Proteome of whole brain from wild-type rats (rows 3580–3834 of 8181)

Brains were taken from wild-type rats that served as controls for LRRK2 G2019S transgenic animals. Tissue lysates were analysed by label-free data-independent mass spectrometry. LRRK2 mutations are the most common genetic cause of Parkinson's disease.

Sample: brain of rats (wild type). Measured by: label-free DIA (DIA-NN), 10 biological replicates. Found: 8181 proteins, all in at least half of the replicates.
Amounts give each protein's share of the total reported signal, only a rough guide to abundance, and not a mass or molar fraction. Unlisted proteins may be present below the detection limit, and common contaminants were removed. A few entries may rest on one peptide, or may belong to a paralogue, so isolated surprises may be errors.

| rank | gene name | name | abundance (ppm) |
| --- | --- | --- | --- |
| 3580 | Tm9sf2 | Transmembrane 9 superfamily member 2 | 20 |
| 3581 | Mrps6 | Small ribosomal subunit protein bS6m | 20 |
| 3582 | Spata2 | Spermatogenesis-associated protein 2 | 20 |
| 3583 | Dnajc7 | DnaJ homolog subfamily C member 7 | 20 |
| 3584 | Papss1 | Bifunctional 3'-phosphoadenosine 5'-phosphosulfate synthase 1 | 20 |
| 3585 | Wdr45b | WD repeat domain phosphoinositide-interacting protein 3 | 20 |
| 3586 | Dnajc15 | DnaJ heat shock protein family (Hsp40) member C15 | 20 |
| 3587 | Exosc7 | Ribosomal RNA-processing protein 42 | 20 |
| 3588 | Klc4 | Kinesin light chain 4 | 20 |
| 3589 | Sdhaf4 |  | 20 |
| 3590 | Cpped1 | Serine/threonine-protein phosphatase CPPED1 | 20 |
| 3591 | Rtn4ip1 |  | 20 |
| 3592 | Grm7 | Metabotropic glutamate receptor 7 | 20 |
| 3593 | Sh2b1 | SH2B adapter protein 1 | 20 |
| 3594 | Ppp2r2c | Serine/threonine-protein phosphatase 2A 55 kDa regulatory subunit B gamma isoform | 20 |
| 3595 | Gng8 | Guanine nucleotide-binding protein G(I)/G(S)/G(O) subunit gamma-8 | 20 |
| 3596 | Map7 | Microtubule-associated protein 7 | 20 |
| 3597 | Mta2 | Metastasis-associated gene family, member 2 | 20 |
| 3598 | Ptar1 | Protein prenyltransferase alpha subunit repeat containing 1 | 20 |
| 3599 | Wbp11 | WW domain-binding protein 11 | 20 |
| 3600 | Cdkl5 | Cyclin-dependent kinase-like 5 | 20 |
| 3601 | Ubr1 | E3 ubiquitin-protein ligase | 20 |
| 3602 | Sema4a | Semaphorin-4A | 20 |
| 3603 | Fntb | Protein farnesyltransferase subunit beta | 20 |
| 3604 | Ica1 | Islet cell autoantigen 1 | 20 |
| 3605 | Rab24 | RAB24, member RAS oncogene family | 20 |
| 3606 | Tk2 | Thymidine kinase 2, mitochondrial | 20 |
| 3607 | Strip1 | Striatin-interacting protein 1 | 20 |
| 3608 | Stau1 | Double-stranded RNA-binding protein Staufen homolog 1 | 20 |
| 3609 | Hpx | Hemopexin | 20 |
| 3610 | Tmcc1 | Transmembrane and coiled-coil domain family 1 | 20 |
| 3611 | Snrnp40 | U5 small nuclear ribonucleoprotein 40 kDa protein | 20 |
| 3612 | Sec11c | Signal peptidase complex catalytic subunit SEC11C | 20 |
| 3613 | Bcar1 | Breast cancer anti-estrogen resistance protein 1 | 20 |
| 3614 | Cplx3 | Complexin 3 | 20 |
| 3615 | Castor2 | Cytosolic arginine sensor for mTORC1 subunit 2 | 20 |
| 3616 | Apip | Methylthioribulose-1-phosphate dehydratase | 20 |
| 3617 | Mrps7 | Small ribosomal subunit protein uS7m | 20 |
| 3618 | H1f10 | H1.10 linker histone | 20 |
| 3619 | Tmem160 |  | 20 |
| 3620 | Cblb | E3 ubiquitin-protein ligase CBL-B | 20 |
| 3621 | Pdlim4 | PDZ and LIM domain protein 4 | 20 |
| 3622 | Gfra2 | GDNF family receptor alpha-2 | 20 |
| 3623 | Ctps1 | CTP synthase | 20 |
| 3624 | Khk | Ketohexokinase | 20 |
| 3625 | Ddx19a | RNA helicase | 20 |
| 3626 | Vti1a | Vesicle transport through interaction with t-SNAREs homolog 1A | 20 |
| 3627 | Preb | Prolactin regulatory element-binding protein | 20 |
| 3628 | B4galnt1 | Beta-1,4 N-acetylgalactosaminyltransferase 1 | 20 |
| 3629 | Acox1 | Peroxisomal acyl-coenzyme A oxidase 1 | 20 |
| 3630 | Iqcb1 | IQ motif containing B1 | 20 |
| 3631 | Csdc2 | Cold shock domain-containing protein C2 | 20 |
| 3632 | Lyrm7 | Complex III assembly factor LYRM7 | 19 |
| 3633 | Cobl | Protein cordon-bleu | 19 |
| 3634 | Mt-nd4 | NADH-ubiquinone oxidoreductase chain 4 | 19 |
| 3635 | Commd1 | COMM domain-containing protein 1 | 19 |
| 3636 | Mapk9 | Mitogen-activated protein kinase 9 | 19 |
| 3637 | Nova1 | RNA-binding protein Nova-1 | 19 |
| 3638 | Gprin3 |  | 19 |
| 3639 | Trappc6b | Trafficking protein particle complex subunit 6B | 19 |
| 3640 | Tph2 | Tryptophan 5-hydroxylase 2 | 19 |
| 3641 | Sltm | SAFB-like transcription modulator | 19 |
| 3642 | Smcr8 | SMCR8-C9orf72 complex subunit | 19 |
| 3643 | Clcn6 | Chloride channel protein | 19 |
| 3644 | Ranbp2 | E3 SUMO-protein ligase RanBP2 | 19 |
| 3645 | Tmed2 | Transmembrane emp24 domain-containing protein 2 | 19 |
| 3646 | Mboat7 | Leukocyte receptor cluster member 4 | 19 |
| 3647 | Appl2 | DCC-interacting protein 13-beta | 19 |
| 3648 | Nup153 | Nuclear pore complex protein Nup153 | 19 |
| 3649 | Nat8l | N-acetylaspartate synthetase | 19 |
| 3650 | Mmab | Metabolism of cobalamin associated B | 19 |
| 3651 | Mrps16 | Small ribosomal subunit protein bS16m | 19 |
| 3652 | Moap1 | Modulator of apoptosis 1 | 19 |
| 3653 | Mlst8 | Target of rapamycin complex subunit LST8 | 19 |
| 3654 | Uqcr11 | Cytochrome b-c1 complex subunit 10 | 19 |
| 3655 | Eps15 | Epidermal growth factor receptor pathway substrate 15 | 19 |
| 3656 | Tm9sf4 | Transmembrane 9 superfamily member 4 | 19 |
| 3657 | Vwa5a | von Willebrand factor A domain containing 5A | 19 |
| 3658 | Fto | Alpha-ketoglutarate-dependent dioxygenase FTO | 19 |
| 3659 | Cavin3 | Caveolae-associated protein 3 | 19 |
| 3660 | Rab11fip2 | Rab11 family-interacting protein 2 | 19 |
| 3661 | Mt2 | Metallothionein-2 | 19 |
| 3662 | Spg7 | Mitochondrial inner membrane m-AAA protease component paraplegin | 19 |
| 3663 | Vcam1 | Vascular cell adhesion protein 1 | 19 |
| 3664 | Daam1 | Dishevelled associated activator of morphogenesis 1 | 19 |
| 3665 | Arhgdib |  | 19 |
| 3666 | Kcnab1 | Voltage-gated potassium channel subunit beta-1 | 19 |
| 3667 | Ehbp1 | EH domain binding protein 1 | 19 |
| 3668 | Dyrk1a | Dual specificity tyrosine-phosphorylation-regulated kinase 1A | 19 |
| 3669 | Mrps15 | Small ribosomal subunit protein uS15m | 19 |
| 3670 | Tmem201 | Transmembrane protein 201 | 19 |
| 3671 | Grik3 | Glutamate receptor ionotropic, kainate 3 | 19 |
| 3672 | Sema7a | Semaphorin-7A | 19 |
| 3673 | Usp15 | Ubiquitin carboxyl-terminal hydrolase 15 | 19 |
| 3674 | Gcc1 | GRIP and coiled-coil domain-containing protein 1 | 19 |
| 3675 | Ttc9c | Tetratricopeptide repeat protein 9C | 19 |
| 3676 | Gna12 | Guanine nucleotide-binding protein subunit alpha-12 | 19 |
| 3677 | Aldh3b1 | Aldehyde dehydrogenase family 3 member B1 | 19 |
| 3678 | Scpep1 | Retinoid-inducible serine carboxypeptidase | 19 |
| 3679 | Aftph | Aftiphilin | 19 |
| 3680 | Rab23 | Ras-related protein Rab-23 | 19 |
| 3681 | Capn8 | Calpain-8 | 19 |
| 3682 | Phyhd1 | Phytanoyl-CoA dioxygenase domain-containing protein 1 | 19 |
| 3683 | Kcnj16 | Inward rectifier potassium channel 16 | 19 |
| 3684 | Dr1 | Protein Dr1 | 19 |
| 3685 | Dcc | Netrin receptor DCC | 19 |
| 3686 | Emc2 | ER membrane protein complex subunit 2 | 19 |
| 3687 | Numb | Protein numb homolog | 19 |
| 3688 | Babam2 | BRISC and BRCA1-A complex member 2 | 19 |
| 3689 | Igfbp7 | Insulin-like growth factor binding protein 7 | 19 |
| 3690 | Tsc2 | Tuberin | 19 |
| 3691 | Arvcf | Splicing regulator ARVCF | 19 |
| 3692 | Lgi2 |  | 19 |
| 3693 | Usp34 | ubiquitinyl hydrolase 1 | 19 |
| 3694 | Ca3 | Carbonic anhydrase 3 | 19 |
| 3695 | Aatk | non-specific serine/threonine protein kinase | 19 |
| 3696 | Ano8 | Anoctamin | 19 |
| 3697 | Lgmn | Legumain | 19 |
| 3698 | Mycbp |  | 19 |
| 3699 | Ttpal | Alpha tocopherol transfer protein like | 19 |
| 3700 | Ythdf1 | YTH domain-containing family protein | 19 |
| 3701 | Tgm2 | Protein-glutamine gamma-glutamyltransferase 2 | 19 |
| 3702 | Mertk | Tyrosine-protein kinase Mer | 19 |
| 3703 | Prickle2 |  | 19 |
| 3704 | Commd7 | COMM domain containing 7 | 19 |
| 3705 | Pqbp1 | Polyglutamine-binding protein 1 | 19 |
| 3706 | Naa25 | N(alpha)-acetyltransferase 25, NatB auxiliary subunit | 19 |
| 3707 | Tuba1c | Tubulin alpha-1C chain | 19 |
| 3708 | Hacl1 | 2-hydroxyacyl-CoA lyase 1 | 19 |
| 3709 | Cfdp1 | Craniofacial development protein 1 | 19 |
| 3710 | Sorcs2 | Sortilin-related VPS10 domain containing receptor 2 | 19 |
| 3711 | Pik3r2 |  | 19 |
| 3712 | Smim13 | Small integral membrane protein 13 | 19 |
| 3713 | Efr3a | Protein EFR3 homolog A | 19 |
| 3714 | Ca5b | Carbonic anhydrase 5B, mitochondrial | 19 |
| 3715 | Scly | Selenocysteine lyase | 19 |
| 3716 | Setd3 | Actin-histidine N-methyltransferase | 19 |
| 3717 | Fxyd7 | FXYD domain-containing ion transport regulator 7 | 19 |
| 3718 | Cd2ap | CD2-associated protein | 19 |
| 3719 | Naga | Alpha-N-acetylgalactosaminidase | 19 |
| 3720 | Lman2l | Lectin, mannose-binding 2-like | 19 |
| 3721 | Mmp3 |  | 19 |
| 3722 | Cnih2 | Protein cornichon homolog 2 | 19 |
| 3723 | Cpne9 | Copine-9 | 19 |
| 3724 | Jagn1 | Protein jagunal homolog 1 | 19 |
| 3725 | L2hgdh | L-2-hydroxyglutarate dehydrogenase, mitochondrial | 19 |
| 3726 | Cnn1 | Calponin-1 | 19 |
| 3727 | Ppp6r2 | Protein phosphatase 6, regulatory subunit 2 | 19 |
| 3728 | Acadsb | Short/branched chain specific acyl-CoA dehydrogenase, mitochondrial | 19 |
| 3729 | Arglu1 | Arginine and glutamate-rich protein 1 | 19 |
| 3730 | Dtnbp1 | Dysbindin | 19 |
| 3731 | B1WC88 | UPF0729 protein C18orf32 homolog | 18 |
| 3732 | Mrps35 | Mitochondrial ribosomal protein S35 | 18 |
| 3733 | Tbc1d15 | TBC1 domain family, member 15 | 18 |
| 3734 | Capg | Macrophage-capping protein | 18 |
| 3735 | Dnajc13 | DnaJ heat shock protein family (Hsp40) member C13 | 18 |
| 3736 | Rgs19 | Regulator of G-protein signaling 19 | 18 |
| 3737 | Pianp | PILR alpha-associated neural protein | 18 |
| 3738 | Cpne4 | Copine-4 | 18 |
| 3739 | Ro60 | RNA-binding protein RO60 | 18 |
| 3740 | Sec63 |  | 18 |
| 3741 | Itsn2 | Intersectin 2 | 18 |
| 3742 | Lcn5 | Epididymal-specific lipocalin-5 | 18 |
| 3743 | Bicd2 | Bicaudal D homolog 2 (Drosophila) | 18 |
| 3744 | Grid2ip | Delphilin | 18 |
| 3745 | Grm4 | Metabotropic glutamate receptor 4 | 18 |
| 3746 | Phka1 | Phosphorylase b kinase regulatory subunit alpha, skeletal muscle isoform | 18 |
| 3747 | Pyurf | Protein preY, mitochondrial | 18 |
| 3748 | Ptprn | Receptor-type tyrosine-protein phosphatase-like N | 18 |
| 3749 | Fmod | Fibromodulin | 18 |
| 3750 | Fibp | Fibp protein | 18 |
| 3751 | Cdc23 | Cell division cycle protein 23 homolog | 18 |
| 3752 | Ppp1r16b | Protein phosphatase 1 regulatory inhibitor subunit 16B | 18 |
| 3753 | Lsm2 | LSM2 homolog, U6 small nuclear RNA and mRNA degradation associated | 18 |
| 3754 | Usp11 | Ubiquitin carboxyl-terminal hydrolase 11 | 18 |
| 3755 | Ccnl1 | Cyclin-L1 | 18 |
| 3756 | Mrpl13 | Mitochondrial ribosomal protein L13 | 18 |
| 3757 | Npepl1 | Aminopeptidase-like 1 | 18 |
| 3758 | Hccs | Holocytochrome c-type synthase | 18 |
| 3759 | Kcnj3 | G protein-activated inward rectifier potassium channel 1 | 18 |
| 3760 | Shfl | Shiftless antiviral inhibitor of ribosomal frameshifting | 18 |
| 3761 | Cbx1 | Chromobox 1 | 18 |
| 3762 | Nup205 | Nucleoporin 205 | 18 |
| 3763 | Aamp | Angio-associated, migratory cell protein | 18 |
| 3764 | Frmd8 | FERM domain-containing protein 8 | 18 |
| 3765 | Sult1d1 | Sulfotransferase 1 family member D1 | 18 |
| 3766 | Apoa1 | Apolipoprotein A-I | 18 |
| 3767 | Arc | Activity-regulated cytoskeleton-associated protein | 18 |
| 3768 | Thnsl2 | Threonine synthase-like 2 | 18 |
| 3769 | Ilvbl | 2-hydroxyacyl-CoA lyase 2 | 18 |
| 3770 | Slmap | Sarcolemmal membrane-associated protein | 18 |
| 3771 | Adgrb1 | Adhesion G protein-coupled receptor B1 | 18 |
| 3772 | Evl | Ena/VASP-like protein | 18 |
| 3773 | Mrps5 | Small ribosomal subunit protein uS5m | 18 |
| 3774 | Dennd11 | DENN domain-containing protein 11 | 18 |
| 3775 | Mvk | Mevalonate kinase | 18 |
| 3776 | Arap1 | Arf-GAP with Rho-GAP domain, ANK repeat and PH domain-containing protein 1 | 18 |
| 3777 | Acp2 | Lysosomal acid phosphatase | 18 |
| 3778 | Smarca4 | SWI/SNF-related matrix-associated actin-dependent regulator of chromatin subfamily A member 4 | 18 |
| 3779 | Lmbrd1 | Lysosomal cobalamin transport escort protein LMBD1 | 18 |
| 3780 | Pik3c3 | Phosphatidylinositol 3-kinase catalytic subunit type 3 | 18 |
| 3781 | Wars2 | tryptophan--tRNA ligase | 18 |
| 3782 | Lrig1 |  | 18 |
| 3783 | Rprd1b | Regulation of nuclear pre-mRNA domain-containing protein | 18 |
| 3784 | Pcsk2 | Neuroendocrine convertase 2 | 18 |
| 3785 | Megf9 | Multiple epidermal growth factor-like domains protein 9 | 18 |
| 3786 | Plekhb1 |  | 18 |
| 3787 | Washc1 | WASH complex subunit 1 | 18 |
| 3788 | Kalrn | Kalirin | 18 |
| 3789 | Cacnb3 | Voltage-dependent L-type calcium channel subunit beta-3 | 18 |
| 3790 | Olfm3 | Noelin-3 | 18 |
| 3791 | Cadps |  | 18 |
| 3792 | Fhip2a | FHF complex subunit HOOK interacting protein 2A | 18 |
| 3793 | Polr2a | DNA-directed RNA polymerase subunit | 18 |
| 3794 | Ndufaf3 | NADH dehydrogenase [ubiquinone] 1 alpha subcomplex assembly factor 3 | 18 |
| 3795 | Emc4 | ER membrane protein complex subunit 4 | 18 |
| 3796 | Rmnd1 | Required for meiotic nuclear division 1 homolog | 18 |
| 3797 | Grip2 | Glutamate receptor-interacting protein 2 | 18 |
| 3798 | Ralgapa1 | Ral GTPase-activating protein subunit alpha-1 | 18 |
| 3799 | Col4a3 | Collagen type IV alpha 3 chain | 18 |
| 3800 | Extl2 | Exostosin-like 2 | 18 |
| 3801 | Erlec1 | Endoplasmic reticulum lectin | 18 |
| 3802 | F1LUD3 |  | 18 |
| 3803 | Bsdc1 | BSD domain containing 1 | 18 |
| 3804 | Pcnp | PEST proteolytic signal-containing nuclear protein | 18 |
| 3805 | C1ql3 | Adiponectin j | 18 |
| 3806 | Prkg2 | cGMP-dependent protein kinase 2 | 18 |
| 3807 | Hmgcl | Hydroxymethylglutaryl-CoA lyase, mitochondrial | 18 |
| 3808 | Fuca1 | Tissue alpha-L-fucosidase | 18 |
| 3809 | Cldn10 | Claudin 10 | 18 |
| 3810 | Edil3 | EGF-like repeat and discoidin I-like domain-containing protein 3 | 18 |
| 3811 | Jpt2 | Jupiter microtubule associated homolog 2 | 18 |
| 3812 | Stambp | STAM-binding protein | 18 |
| 3813 | Rmdn1 | Regulator of microtubule dynamics protein 1 | 18 |
| 3814 | Myo1c | Unconventional myosin-Ic | 18 |
| 3815 | Bcat2 | Branched-chain-amino-acid aminotransferase, mitochondrial | 18 |
| 3816 | Chga | Chromogranin-A | 18 |
| 3817 | Cyb5r2 | NADH-cytochrome b5 reductase 2 | 18 |
| 3818 | Grsf1 | G-rich sequence factor 1 | 18 |
| 3819 | Bpnt2 | Golgi-resident adenosine 3',5'-bisphosphate 3'-phosphatase | 18 |
| 3820 | Skic3 | SKI3 subunit of superkiller complex | 18 |
| 3821 | Amt | Aminomethyltransferase, mitochondrial | 18 |
| 3822 | Hikeshi | Protein Hikeshi | 18 |
| 3823 | Ubl7 | Ubiquitin-like protein 7 | 18 |
| 3824 | Mrps22 | Mitochondrial ribosomal protein S22 | 18 |
| 3825 | Tiam2 | TIAM Rac1 associated GEF 2 | 18 |
| 3826 | Ecsit | Evolutionarily conserved signaling intermediate in Toll pathway, mitochondrial | 17 |
| 3827 | Mapk4 | Mitogen-activated protein kinase 4 | 17 |
| 3828 | Spcs3 | Signal peptidase complex subunit 3 | 17 |
| 3829 | Prkce |  | 17 |
| 3830 | Nipal3 | NIPA-like domain containing 3 | 17 |
| 3831 | Lrrfip2 | Leucine-rich repeat flightless-interacting protein 2 | 17 |
| 3832 | Homer2 | Homer protein homolog 2 | 17 |
| 3833 | Tbl1x |  | 17 |
| 3834 | Crtc1 | CREB-regulated transcription coactivator 1 | 17 |